Sus scrofa XP_020921673.1 (eukaryotic initiation factor 4A-I isoform X1)

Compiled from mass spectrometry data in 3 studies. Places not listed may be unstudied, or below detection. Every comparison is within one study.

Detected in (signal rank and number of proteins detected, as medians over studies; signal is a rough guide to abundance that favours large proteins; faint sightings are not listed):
  mandibular alveolar bone  no. 120 of 400 (1 study)
  maxillary alveolar bone  no. 160 of 430 (1 study)
  heart  no. 350 of 1700 (1 study)
  skeletal muscle (thigh)  no. 750 of 1700 (1 study)
  skeletal muscle (upper arm)  no. 730 of 1600 (1 study)